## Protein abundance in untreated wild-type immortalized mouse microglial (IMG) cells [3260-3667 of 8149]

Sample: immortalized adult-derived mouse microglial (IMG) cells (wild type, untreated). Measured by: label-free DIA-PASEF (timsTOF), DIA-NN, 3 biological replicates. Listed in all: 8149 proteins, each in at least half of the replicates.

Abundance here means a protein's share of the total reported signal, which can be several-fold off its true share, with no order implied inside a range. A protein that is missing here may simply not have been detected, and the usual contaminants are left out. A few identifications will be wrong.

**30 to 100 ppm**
* 2310022A10Rik – RIKEN cDNA 2310022A10 gene [G5E8E3]
* Abcb6 – ATP-binding cassette sub-family B member 6 [Q9DC29]
* Abcd1 – ATP-binding cassette sub-family D member 1 [P48410]
* Abhd14b – Putative protein-lysine deacylase ABHD14B [Q8VCR7]
* Acbd5 – Acyl-CoA-binding domain-containing protein 5 [Q5XG73]
* Acot8 – Acyl-coenzyme A thioesterase 8 [P58137]
* Acp2 – Lysosomal acid phosphatase [P24638]
* Actr8 – Actin-related protein 8 [Q8R2S9]
* Adam17 – Disintegrin and metalloproteinase domain-containing protein 17 [Q9Z0F8]
* Adcy7 – Adenylate cyclase type 7 [P51829]
* Alad – Delta-aminolevulinic acid dehydratase [P10518]
* Aldh7a1 – Alpha-aminoadipic semialdehyde dehydrogenase [Q9DBF1]
* Anapc1 – Anaphase-promoting complex subunit 1 [P53995]
* Anapc2 – Anaphase-promoting complex subunit 2 [Q8BZQ7]
* Ankrd46 – Ankyrin repeat domain-containing protein 46 [Q8BTZ5]
* Ankzf1 – tRNA endonuclease ANKZF1 [Q80UU1]
* Ano6 – Anoctamin-6 [Q6P9J9]
* Ap4e1 – AP-4 complex subunit epsilon-1 [Q80V94]
* Arfrp1 – ADP-ribosylation factor-related protein 1 [Q8BXL7]
* Arl11 – ADP-ribosylation factor-like protein 11 [Q6P3A9]
* Arl15 – ADP-ribosylation factor-like protein 15 [Q8BGR6]
* Armc1 – Armadillo repeat-containing protein 1 [Q9D7A8]
* Ascc3 – Activating signal cointegrator 1 complex subunit 3 [E9PZJ8]
* Ash2l – Set1/Ash2 histone methyltransferase complex subunit ASH2 [Q91X20]
* Atg16l1 – Autophagy-related protein 16-1 [Q8C0J2]
* Atp6v0d2 – V-type proton ATPase subunit d 2 [Q80SY3]
* Atpaf1 – ATP synthase mitochondrial F1 complex assembly factor 1 [Q811I0]
* Atpaf2 – ATP synthase mitochondrial F1 complex assembly factor 2 [Q91YY4]
* Atxn7l3b – Ataxin-7-like protein 3B [Q3UD01]
* B4galt1 – Beta-1,4-galactosyltransferase 1 [P15535]
* Bag2 – BAG family molecular chaperone regulator 2 [Q91YN9]
* Baiap2 – BAR/IMD domain-containing adapter protein 2 [Q8BKX1]
* Bak1 – Bcl-2 homologous antagonist/killer [O08734]
* Baz1a – Bromodomain adjacent to zinc finger domain protein 1A [O88379]
* Bcl2l13 – Bcl-2-like protein 13 [P59017]
* Bcs1l – Mitochondrial chaperone BCS1 [Q9CZP5]
* Bnip3l – BCL2/adenovirus E1B 19 kDa protein-interacting protein 3-like [Q9Z2F7]
* Bod1l – Biorientation of chromosomes in cell division protein 1-like 1 [E9Q6J5]
* Brd4 – Bromodomain-containing protein 4 [Q9ESU6]
* Capn1 – Calpain-1 catalytic subunit [O35350]
* Cblb – E3 ubiquitin-protein ligase CBL-B [Q3TTA7]
* Cbr1 – Carbonyl reductase [NADPH] 1 [P48758]
* Cc2d1b – Coiled-coil and C2 domain-containing protein 1B [Q8BRN9]
* Ccdc137 – Coiled-coil domain-containing protein 137 [Q8R0K4]
* Ccdc88b – Coiled-coil domain-containing protein 88B [Q4QRL3]
* Ccny – Cyclin-Y [Q8BGU5]
* Ccs – Copper chaperone for superoxide dismutase [Q9WU84]
* Cd200r1 – Cell surface glycoprotein CD200 receptor 1 [Q9ES57]
* Cd48 – CD48 antigen [P18181]
* Cdc34 – Ubiquitin-conjugating enzyme E2 R1 [Q8CFI2]
* Cdkal1 – Threonylcarbamoyladenosine tRNA methylthiotransferase [Q91WE6]
* Cdkn2aip – CDKN2A-interacting protein [Q8BI72]
* Cert1 – Ceramide transfer protein [Q9EQG9]
* Cggbp1 – CGG triplet repeat-binding protein 1 [Q8BHG9]
* Cgnl1 – Cingulin-like protein 1 [Q6AW69]
* Chaf1b – Chromatin assembly factor 1 subunit B [Q9D0N7]
* Champ1 – Chromosome alignment-maintaining phosphoprotein 1 [Q8K327]
* Chd1 – Chromodomain-helicase-DNA-binding protein 1 [P40201]
* Chd8 – Chromodomain-helicase-DNA-binding protein 8 [Q09XV5]
* Chm – Rab proteins geranylgeranyltransferase component A 1 [Q9QXG2]
* Chmp1b1 – Charged multivesicular body protein 1B1 [Q99LU0]
* Chmp4b – Charged multivesicular body protein 4b [Q9D8B3]
* Ciapin1 – Anamorsin [Q8WTY4]
* Cln5 – Bis(monoacylglycero)phosphate synthase CLN5 [Q3UMW8]
* Cln6 – Ceroid-lipofuscinosis, neuronal 6 [Q3U466]
* Clp1 – Polyribonucleotide 5'-hydroxyl-kinase Clp1 [Q99LI9]
* Clptm1l – Lipid scramblase CLPTM1L [Q8BXA5]
* Cmtm7 – CKLF-like MARVEL transmembrane domain-containing protein 7 [Q9ESD6]
* Cnot2 – CCR4-NOT transcription complex subunit 2 [Q8C5L3]
* Cnpy4 – Protein canopy homolog 4 [Q8BQ47]
* Cog4 – Conserved oligomeric Golgi complex subunit 4 [Q8R1U1]
* Cops7a – COP9 signalosome complex subunit 7a [Q9CZ04]
* Cops7b – COP9 signalosome complex subunit 7b [Q8BV13]
* Coro2a – Coronin-2A [Q8C0P5]
* Cox15 – Heme A synthase COX15 [Q8BJ03]
* Cr1l – Complement component receptor 1-like protein [Q64735]
* Cracdl – Capping protein-inhibiting regulator of actin-like [E9Q3M9]
* Crcp – DNA-directed RNA polymerase III subunit RPC9 [O35427]
* Cryl1 – Lambda-crystallin homolog [Q99KP3]
* Cryzl1 – Quinone oxidoreductase-like protein 1 [Q921W4]
* Cttnbp2nl – CTTNBP2 N-terminal-like protein [Q99LJ0]
* Custos – Protein CUSTOS [Q3UY34]
* Dbr1 – Lariat debranching enzyme [Q923B1]
* Dcp1a – mRNA-decapping enzyme 1A [Q91YD3]
* Dcxr – L-xylulose reductase [Q91X52]
* Ddx10 – Probable ATP-dependent RNA helicase DDX10 [Q80Y44]
* Ddx28 – Probable ATP-dependent RNA helicase DDX28 [Q9CWT6]
* Decr1 – 2,4-dienoyl-CoA reductase [(3E)-enoyl-CoA-producing], mitochondrial [Q9CQ62]
* Dhrs3 – Short-chain dehydrogenase/reductase 3 [O88876]
* Dido1 – Death-inducer obliterator 1 [Q8C9B9]
* Dlgap4 – Disks large-associated protein 4 [B1AZP2]
* Dmap1 – DNA methyltransferase 1-associated protein 1 [Q9JI44]
* Dmxl1 – DmX-like protein 1 [Q6PNC0]
* Dnajb1 – DnaJ homolog subfamily B member 1 [Q9QYJ3]
* Dnajc17 – DnaJ homolog subfamily C member 17 [Q91WT4]
* Dok1 – Docking protein 1 [P97465]
* Dph1 – 2-(3-amino-3-carboxypropyl)histidine synthase subunit 1 [Q5NCQ5]
* Dph2 – 2-(3-amino-3-carboxypropyl)histidine synthase subunit 2 [Q9CR25]
* Dpp9 – Dipeptidyl peptidase 9 [Q8BVG4]
* Dtd1 – D-aminoacyl-tRNA deacylase 1 [Q9DD18]
* Eef1akmt1 – EEF1A lysine methyltransferase 1 [Q9CY45]
* Eef1akmt4 – EEF1A lysine methyltransferase 4 [P0DPE0]
* Efr3b – Protein EFR3 homolog B [Q6ZQ18]
* Ehmt1 – Histone-lysine N-methyltransferase EHMT1 [Q5DW34]
* Engase – Cytosolic endo-beta-N-acetylglucosaminidase [Q8BX80]
* Epn1 – Epsin-1 [Q80VP1]
* Erc1 – ELKS/Rab6-interacting/CAST family member 1 [Q99MI1]
* Etv6 – Transcription factor ETV6 [P97360]
* Exoc3 – Exocyst complex component 3 [Q6KAR6]
* Fam210a – Protein FAM210A [Q8BGY7]
* Fanci – Fanconi anemia group I protein homolog [Q8K368]
* Fcgr2 – Low affinity immunoglobulin gamma Fc region receptor II [P08101]
* Fech – Ferrochelatase, mitochondrial [P22315]
* Fes – Tyrosine-protein kinase Fes/Fps [P16879]
* Fgd2 – FYVE, RhoGEF and PH domain-containing protein 2 [Q8BY35]
* Fgd6 – FYVE, RhoGEF and PH domain-containing protein 6 [Q69ZL1]
* Fhl3 – Four and a half LIM domains protein 3 [Q9R059]
* Fig4 – Polyphosphoinositide phosphatase [Q91WF7]
* Fli1 – Friend leukemia integration 1 transcription factor [P26323]
* Flot1 – Flotillin-1 [O08917]
* Fnbp4 – Formin-binding protein 4 [Q6ZQ03]
* Fnta – Protein farnesyltransferase/geranylgeranyltransferase type-1 subunit alpha [Q61239]
* Ftsj1 – tRNA (cytidine(32)/guanosine(34)-2'-O)-methyltransferase [Q8CBC7]
* Fyb1 – FYN-binding protein 1 [O35601]
* Gabarap – Gamma-aminobutyric acid receptor-associated protein [Q9DCD6]
* Gabarapl2 – Gamma-aminobutyric acid receptor-associated protein-like 2 [P60521]
* Gabpb2 – GA-binding protein subunit beta-2 [P81069]
* Gbe1 – 1,4-alpha-glucan-branching enzyme [Q9D6Y9]
* Gemin4 – Gem (Nuclear organelle) associated protein 4 [Q6P6L6]
* Gins3 – DNA replication complex GINS protein PSF3 [Q9CY94]
* Glt8d1 – Glycosyltransferase 8 domain-containing protein 1 [Q6NSU3]
* Gmfg – Glia maturation factor gamma [Q9ERL7]
* Gnl1 – Guanine nucleotide-binding protein-like 1 [P36916]
* Golga3 – Golgin subfamily A member 3 [P55937]
* Golga5 – Golgin subfamily A member 5 [Q9QYE6]
* Golt1b – Vesicle transport protein GOT1B [Q9CR60]
* Gpaa1 – GPI-anchor transamidase component GPAA1 [Q9WTK3]
* Gpkow – G-patch domain and KOW motifs-containing protein [Q56A08]
* Grap – GRB2-related adapter protein [Q9CX99]
* Gtf3c3 – General transcription factor IIIC, polypeptide 3 [Q3TMP1]
* Guf1 – Translation factor Guf1, mitochondrial [Q8C3X4]
* H2bc21 – Histone H2B type 2-E [Q64524]
* Heatr5b – HEAT repeat-containing protein 5B [Q8C547]
* Hectd1 – E3 ubiquitin-protein ligase HECTD1 [Q69ZR2]
* Hectd3 – E3 ubiquitin-protein ligase HECTD3 [Q3U487]
* Hexim1 – Protein HEXIM1 [Q8R409]
* Hide1 – Protein HIDE1 [Q75VT8]
* Hint2 – Adenosine 5'-monophosphoramidase HINT2 [Q9D0S9]
* Hltf – Helicase-like transcription factor [Q6PCN7]
* Ifi35 – Interferon-induced 35 kDa protein homolog [Q9D8C4]
* Ino80 – Chromatin-remodeling ATPase INO80 [Q6ZPV2]
* Inpp1 – Inositol polyphosphate 1-phosphatase [P49442]
* Ints1 – Integrator complex subunit 1 [Q6P4S8]
* Ints14 – Integrator complex subunit 14 [Q8R3P6]
* Ints3 – Integrator complex subunit 3 [Q7TPD0]
* Ints4 – Integrator complex subunit 4 [Q8CIM8]
* Ireb2 – Iron-responsive element-binding protein 2 [Q811J3]
* Irf2bpl – Probable E3 ubiquitin-protein ligase IRF2BPL [Q8K3X4]
* Itpr2 – Inositol 1,4,5-trisphosphate-gated calcium channel ITPR2 [Q9Z329]
* Jak1 – Tyrosine-protein kinase JAK1 [P52332]
* Jtb – Protein JTB [O88824]
* Kat7 – Histone acetyltransferase KAT7 [Q5SVQ0]
* Kif1c – Kinesin-like protein KIF1C [O35071]
* Knl1 – Outer kinetochore KNL1 complex subunit KNL1 [Q66JQ7]
* Kras – GTPase KRas [P32883]
* Kti12 – Protein KTI12 homolog [Q9D1R2]
* Ktn1 – Kinectin [Q61595]
* Lat2 – Linker for activation of T-cells family member 2 [Q9JHL0]
* Ldlrap1 – Low density lipoprotein receptor adapter protein 1 [Q8C142]
* Leo1 – RNA polymerase-associated protein LEO1 [Q5XJE5]
* Lias – Lipoyl synthase, mitochondrial [Q99M04]
* Lmf2 – Lipase maturation factor 2 [Q8C3X8]
* Lrch3 – DISP complex protein LRCH3 [Q8BVU0]
* Lsm5 – U6 snRNA-associated Sm-like protein LSm5 [P62322]
* Ltv1 – Protein LTV1 homolog [Q6NSQ7]
* Lysmd1 – LysM and putative peptidoglycan-binding domain-containing protein 1 [Q9D0E3]
* Lzic – Protein LZIC [Q8K3C3]
* Maea – E3 ubiquitin-protein transferase MAEA [Q4VC33]
* Man1b1 – Endoplasmic reticulum mannosyl-oligosaccharide 1,2-alpha-mannosidase [A2AJ15]
* Man2c1 – Alpha-mannosidase 2C1 [Q91W89]
* Map2k4 – Dual specificity mitogen-activated protein kinase kinase 4 [P47809]
* Map3k3 – Mitogen-activated protein kinase kinase kinase 3 [Q61084]
* Mapkapk3 – MAP kinase-activated protein kinase 3 [Q3UMW7]
* Mecp2 – Methyl-CpG-binding protein 2 [Q9Z2D6]
* Mepce – 7SK snRNA methylphosphate capping enzyme [Q8K3A9]
* Mfap1a/Mfap1b – Microfibrillar-associated protein 1A [C0HKD8]
* Mfn1 – Mitofusin-1 [Q811U4]
* Mgat2 – Alpha-1,6-mannosyl-glycoprotein 2-beta-N-acetylglucosaminyltransferase [Q921V5]
* Mical3 – [F-actin]-monooxygenase MICAL3 [Q8CJ19]
* Micos13 – MICOS complex subunit MIC13 [Q8R404]
* Mink1 – Misshapen-like kinase 1 [Q9JM52]
* Mipep – Mitochondrial intermediate peptidase [A6H611]
* Mlycd – Malonyl-CoA decarboxylase, mitochondrial [Q99J39]
* Mmgt1 – ER membrane protein complex subunit 5 [Q8K273]
* Mob2 – MOB kinase activator 2 [Q8VI63]
* Mospd2 – Motile sperm domain-containing protein 2 [Q9CWP6]
* Mrm3 – rRNA methyltransferase 3, mitochondrial [Q5ND52]
* Mrpl17 – Large ribosomal subunit protein bL17m [Q9D8P4]
* Mrpl32 – Large ribosomal subunit protein bL32m [Q9DCI9]
* Mrpl33 – Large ribosomal subunit protein bL33m [Q9CQP0]
* Mrpl34 – Large ribosomal subunit protein bL34m [Q99N91]
* Mrpl49 – Large ribosomal subunit protein mL49 [Q9CQ40]
* Mrps10 – Small ribosomal subunit protein uS10m [Q80ZK0]
* Mrps15 – Small ribosomal subunit protein uS15m [Q9DC71]
* Mrps18a – Large ribosomal subunit protein mL66 [Q99N85]
* Mrps6 – Small ribosomal subunit protein bS6m [P58064]
* Mrrf – Ribosome-recycling factor, mitochondrial [Q9D6S7]
* Msrb2 – Methionine-R-sulfoxide reductase B2, mitochondrial [Q78J03]
* Mtif2 – Translation initiation factor IF-2, mitochondrial [Q91YJ5]
* Mtnd5 – NADH-ubiquinone oxidoreductase chain 5 [P03921]
* Mtss1 – Protein MTSS 1 [Q8R1S4]
* Naa12 – N-terminal amino-acid N(alpha)-acetyltransferase NatA [Q9CQX6]
* Naa20 – N-alpha-acetyltransferase 20 [P61600]
* Naa30 – N-alpha-acetyltransferase 30 [Q8CES0]
* Naa35 – N-alpha-acetyltransferase 35, NatC auxiliary subunit [Q6PHQ8]
* Nav2 – Neuron navigator 2 [E9Q842]
* Ndufb11 – NADH dehydrogenase [ubiquinone] 1 beta subcomplex subunit 11, mitochondrial [O09111]
* Necap1 – Adaptin ear-binding coat-associated protein 1 [Q9CR95]
* Nedd4l – E3 ubiquitin-protein ligase NEDD4-like [Q8CFI0]
* Nelfa – Negative elongation factor A [Q8BG30]
* Nelfcd – Negative elongation factor D [Q922L6]
* Nelfe – Negative elongation factor E [P19426]
* Ngdn – Neuroguidin [Q9DB96]
* Nipsnap2 – Protein NipSnap homolog 2 [O55126]
* Nop9 – Nucleolar protein 9 [Q8BMC4]
* Nosip – Nitric oxide synthase-interacting protein [Q9D6T0]
* Nostrin – Nostrin [Q6WKZ7]
* Nrm – Nurim [Q8VC65]
* Nt5c3a – Cytosolic 5'-nucleotidase 3A [Q9D020]
* Nt5dc3 – 5'-nucleotidase domain-containing protein 3 [Q3UHB1]
* Nudt9 – ADP-ribose pyrophosphatase, mitochondrial [Q8BVU5]
* Nvl – Nuclear valosin-containing protein-like [Q9DBY8]
* Orc2 – Origin recognition complex subunit 2 [Q60862]
* Otud4 – OTU domain-containing protein 4 [B2RRE7]
* Oxnad1 – Oxidoreductase NAD-binding domain-containing protein 1 [Q8VE38]
* Pacc1 – Proton-activated chloride channel [Q9D771]
* Pacs1 – Phosphofurin acidic cluster sorting protein 1 [Q8K212]
* Parg – Poly(ADP-ribose) glycohydrolase [O88622]
* Parp2 – Poly [ADP-ribose] polymerase 2 [O88554]
* Parp3 – Protein mono-ADP-ribosyltransferase PARP3 [Q3ULW8]
* Pc – Pyruvate carboxylase, mitochondrial [Q05920]
* Pcmtd2 – Protein-L-isoaspartate O-methyltransferase domain-containing protein 2 [Q8BHD8]
* Pcyt2 – Ethanolamine-phosphate cytidylyltransferase [Q922E4]
* Pdcd2 – Programmed cell death protein 2 [P46718]
* Pex11b – Peroxisomal membrane protein 11B [Q9Z210]
* Pfdn4 – Prefoldin subunit 4 [E9Q6U4]
* Pfkm – ATP-dependent 6-phosphofructokinase, muscle type [P47857]
* Phf6 – PHD finger protein 6 [Q9D4J7]
* Pi4ka – Phosphatidylinositol 4-kinase alpha [E9Q3L2]
* Pik3cg – Phosphatidylinositol 4,5-bisphosphate 3-kinase catalytic subunit gamma isoform [Q9JHG7]
* Pik3r1 – Phosphatidylinositol 3-kinase regulatory subunit alpha [P26450]
* Pip4k2c – Phosphatidylinositol 5-phosphate 4-kinase type-2 gamma [Q91XU3]
* Pip5k1a – Phosphatidylinositol 4-phosphate 5-kinase type-1 alpha [P70182]
* Plekhf2 – Pleckstrin homology domain-containing family F member 2 [Q91WB4]
* Plekho1 – Pleckstrin homology domain-containing family O member 1 [Q9JIY0]
* Plin2 – Perilipin-2 [P43883]
* Plxnc1 – Plexin-C1 [Q9QZC2]
* Pold2 – DNA polymerase delta subunit 2 [O35654]
* Pold3 – DNA polymerase delta subunit 3 [Q9EQ28]
* Pole – DNA polymerase epsilon catalytic subunit A [Q9WVF7]
* Polr1b – DNA-directed RNA polymerase I subunit RPA2 [P70700]
* Polr1d – DNA-directed RNA polymerases I and III subunit RPAC2 [P97304]
* Polr1e – DNA-directed RNA polymerase I subunit RPA49 [Q8K202]
* Polr1f – DNA-directed RNA polymerase I subunit RPA43 [Q78WZ7]
* Polr2k – DNA-directed RNA polymerases I, II, and III subunit RPABC4 [Q63871]
* Polr3a – DNA-directed RNA polymerase subunit [B2RXC6]
* Pon2 – Serum paraoxonase/arylesterase 2 [Q62086]
* Ppfibp1 – Liprin-beta-1 [Q8C8U0]
* Ppm1f – Protein phosphatase 1F [Q8CGA0]
* Ppp2r5a – Serine/threonine-protein phosphatase 2A 56 kDa regulatory subunit alpha isoform [Q6PD03]
* Ppt2 – Lysosomal thioesterase PPT2 [O35448]
* Prag1 – Inactive tyrosine-protein kinase PRAG1 [Q571I4]
* Prex1 – Phosphatidylinositol 3,4,5-trisphosphate-dependent Rac exchanger 1 protein [Q69ZK0]
* Prim1 – DNA primase small subunit [P20664]
* Prim2 – DNA primase large subunit [P33610]
* Prkaa1 – 5'-AMP-activated protein kinase catalytic subunit alpha-1 [Q5EG47]
* Prkar2b – cAMP-dependent protein kinase type II-beta regulatory subunit [P31324]
* Prkdc – DNA-dependent protein kinase catalytic subunit [P97313]
* Prmt9 – Protein arginine N-methyltransferase 9 [Q3U3W5]
* Prpf38a – Pre-mRNA-splicing factor 38A [Q4FK66]
* Ptcd2 – Pentatricopeptide repeat-containing protein 2, mitochondrial [Q8R3K3]
* Ptpn23 – Tyrosine-protein phosphatase non-receptor type 23 [Q6PB44]
* Pts – 6-pyruvoyl tetrahydrobiopterin synthase [Q9R1Z7]
* Pxn – Paxillin [Q8VI36]
* Q8VE95 – UPF0598 protein C8orf82 homolog
* Q9D937 – Uncharacterized protein C11orf98 homolog
* Qrich1 – Transcriptional regulator QRICH1 [Q3UA37]
* Rab4b – Ras-related protein Rab-4B [Q91ZR1]
* Rabgap1 – Rab GTPase-activating protein 1 [A2AWA9]
* Rabl6 – Rab-like protein 6 [Q5U3K5]
* Rad50 – DNA repair protein RAD50 [P70388]
* Rangrf – Ran guanine nucleotide release factor [Q9JIB0]
* Rap1gds1 – Rap1 GTPase-GDP dissociation stimulator 1 [E9Q912]
* Rars2 – Probable arginine--tRNA ligase, mitochondrial [Q3U186]
* Rbbp9 – Serine hydrolase RBBP9 [O88851]
* Rbm19 – Probable RNA-binding protein 19 [Q8R3C6]
* Rbm34 – RNA-binding protein 34 [Q8C5L7]
* Rbm4b – RNA-binding protein 4B [Q8VE92]
* Rce1 – CAAX prenyl protease 2 [P57791]
* Rchy1 – RING finger and CHY zinc finger domain-containing protein 1 [Q9CR50]
* Rhot1 – Mitochondrial Rho GTPase 1 [Q8BG51]
* Ric8a – Chaperone Ric-8A [Q3TIR3]
* Riok1 – Serine/threonine-protein kinase RIO1 [Q922Q2]
* Rmdn1 – Regulator of microtubule dynamics protein 1 [Q9DCV4]
* Rmdn3 – Regulator of microtubule dynamics protein 3 [Q3UJU9]
* Rprd1b – Regulation of nuclear pre-mRNA domain-containing protein 1B [Q9CSU0]
* Rtn4ip1 – NAD(P)H oxidoreductase RTN4IP1, mitochondrial [Q924D0]
* Rwdd4 – RWD domain-containing protein 4 [Q9CPR1]
* S100a11 – Protein S100-A11 [P50543]
* Sars2 – Serine--tRNA ligase, mitochondrial [Q9JJL8]
* Scaf1 – Splicing factor, arginine/serine-rich 19 [Q5U4C3]
* Scyl1 – N-terminal kinase-like protein [Q9EQC5]
* Scyl3 – Protein-associating with the carboxyl-terminal domain of ezrin [Q9DBQ7]
* Sec24a – Protein transport protein Sec24A [Q3U2P1]
* Selenoi – Ethanolaminephosphotransferase 1 [Q80TA1]
* Serpinb1a – Leukocyte elastase inhibitor A [Q9D154]
* Serpinb8 – Serpin B8 [O08800]
* Slc12a9 – Solute carrier family 12 member 9 [Q99MR3]
* Slc35f6 – Solute carrier family 35 member F6 [Q8VE96]
* Slc5a6 – Sodium-dependent multivitamin transporter [Q5U4D8]
* Slco4a1 – Solute carrier organic anion transporter family member 4A1 [Q8K078]
* Smcr8 – Guanine nucleotide exchange protein SMCR8 [Q3UMB5]
* Smim26 – Gene model 561, (NCBI) [Q3V460]
* Smyd3 – Histone-lysine N-methyltransferase SMYD3 [Q9CWR2]
* Snap29 – Synaptosomal-associated protein 29 [Q9ERB0]
* Snap47 – Synaptosomal-associated protein 47 [Q8R570]
* Snip1 – Smad nuclear-interacting protein 1 [Q8BIZ6]
* Spg7 – Mitochondrial inner membrane m-AAA protease component paraplegin [Q3ULF4]
* Sphk2 – Sphingosine kinase 2 [Q9JIA7]
* Spout1 – 28S rRNA (uridine-N(3))-methyltransferase [Q3UHX9]
* Stard3 – StAR-related lipid transfer protein 3 [Q61542]
* Stard5 – StAR-related lipid transfer protein 5 [Q9EPQ7]
* Strn3 – Striatin-3 [Q9ERG2]
* Surf1 – Surfeit locus protein 1 [P09925]
* Surf2 – Surfeit locus protein 2 [P09926]
* Suz12 – Polycomb protein Suz12 [Q80U70]
* Synj1 – Synaptojanin-1 [Q8CHC4]
* Szt2 – KICSTOR complex protein SZT2 [A2A9C3]
* Tbc1d23 – TBC1 domain family member 23 [Q8K0F1]
* Tbc1d5 – TBC1 domain family member 5 [Q80XQ2]
* Tbcc – Tubulin-specific chaperone C [Q8VCN9]
* Tbpl1 – TATA box-binding protein-like 1 [P62340]
* Tcf25 – Ribosome quality control complex subunit TCF25 [Q8R3L2]
* Timm29 – Mitochondrial import inner membrane translocase subunit Tim29 [Q8BGX2]
* Timm8b – Mitochondrial import inner membrane translocase subunit Tim8 B [P62077]
* Tjp2 – Tight junction protein 2 [Q9Z0U1]
* Tkfc – Triokinase/FMN cyclase [Q8VC30]
* Tm9sf1 – Transmembrane 9 superfamily member 1 [Q9DBU0]
* Tmed1 – Transmembrane emp24 domain-containing protein 1 [Q3V009]
* Tmem109 – Voltage-gated monoatomic cation channel TMEM109 [Q3UBX0]
* Tmem160 – Transmembrane protein 160 [Q9D938]
* Tmem87a – Transmembrane protein 87A [Q8BXN9]
* Tomm20 – Mitochondrial import receptor subunit TOM20 homolog [Q9DCC8]
* Top3a – DNA topoisomerase 3-alpha [O70157]
* Tor1b – Torsin-1B [Q9ER41]
* Tor2a – Torsin-2A [Q8R1J9]
* Tox4 – TOX high mobility group box family member 4 [Q8BU11]
* Tpm4 – Tropomyosin alpha-4 chain [Q6IRU2]
* Trappc1 – Trafficking protein particle complex subunit 1 [Q5NCF2]
* Trem2 – Triggering receptor expressed on myeloid cells 2 [Q99NH8]
* Trip13 – Pachytene checkpoint protein 2 homolog [Q3UA06]
* Trmt1 – tRNA (guanine(26)-N(2))-dimethyltransferase [Q3TX08]
* Trmt1l – tRNA (guanine(27)-N(2))-dimethyltransferase [A2RSY6]
* Ttc33 – Tetratricopeptide repeat protein 33 [Q9D6K7]
* Ttf2 – Transcription termination factor 2 [Q5NC05]
* Ttn – Titin [A2ASS6]
* Ttyh2 – Protein tweety homolog 2 [Q3TH73]
* Ube2g1 – Ubiquitin-conjugating enzyme E2 G1 [P62254]
* Ube2g2 – Ubiquitin-conjugating enzyme E2 G2 [P60605]
* Ube2h – Ubiquitin-conjugating enzyme E2 H [P62257]
* Ubxn2b – UBX domain-containing protein 2B [Q0KL01]
* Ubxn7 – UBX domain-containing protein 7 [Q6P5G6]
* Uck2 – Uridine-cytidine kinase 2 [Q99PM9]
* Unc119 – Protein unc-119 homolog A [Q9Z2R6]
* Unc119b – Protein unc-119 homolog B [Q8C4B4]
* Upf3b – UPF3 regulator of nonsense transcripts homolog B (yeast) [Q3ULL6]
* Uprt – Uracil phosphoribosyltransferase homolog [B1AVZ0]
* Urb2 – URB2 ribosome biogenesis 2 homolog (S. cerevisiae) [E9Q7L1]
* Urm1 – Ubiquitin-related modifier 1 [Q9D2P4]
* Usp25 – Ubiquitin carboxyl-terminal hydrolase 25 [P57080]
* Utp11 – Probable U3 small nucleolar RNA-associated protein 11 [Q9CZJ1]
* Utp23 – rRNA-processing protein UTP23 homolog [Q9CX11]
* Vamp3 – Vesicle-associated membrane protein 3 [P63024]
* Vcpip1 – Deubiquitinating protein VCPIP1 [Q8CDG3]
* Vps45 – Vacuolar protein sorting-associated protein 45 [P97390]
* Vps53 – Vacuolar protein sorting-associated protein 53 homolog [Q8CCB4]
* Vps8 – Vacuolar protein sorting-associated protein 8 homolog [Q0P5W1]
* Vrk2 – Serine/threonine-protein kinase VRK2 [Q8BN21]
* Vti1b – Vesicle transport through interaction with t-SNAREs homolog 1B [O88384]
* Wbp4 – WW domain-binding protein 4 [Q61048]
* Wdhd1 – WD repeat and HMG-box DNA-binding protein 1 [P59328]
* Wdr45 – WD repeat domain phosphoinositide-interacting protein 4 [Q91VM3]
* Wdr48 – WD repeat-containing protein 48 [Q8BH57]
* Wdr81 – WD repeat-containing protein 81 [Q5ND34]
* Wiz – Protein Wiz [O88286]
* Xpnpep3 – Xaa-Pro aminopeptidase 3 [B7ZMP1]
* Ybx3 – Y-box-binding protein 3 [Q9JKB3]
* Yipf4 – Protein YIPF4 [Q8C407]
* Yy1 – Transcriptional repressor protein YY1 [Q00899]
* Zfyve16 – Zinc finger FYVE domain-containing protein 16 [Q80U44]
* Zmat2 – Zinc finger matrin-type protein 2 [Q9CPW7]
* Znf22 – Zinc finger protein 22 [Q9ERU3]
* Znf280d – Zinc finger protein 280D [Q68FE8]
* Znf330 – Zinc finger protein 330 [Q922H9]
* Znf462 – Zinc finger protein 462 [B1AWL2]
* Znf638 – Zinc finger protein 638 [Q61464]
* Znfx1 – NFX1-type zinc finger-containing protein 1 [Q8R151]
* Zzef1 – Zinc finger ZZ-type and EF-hand domain-containing protein 1 [Q5SSH7]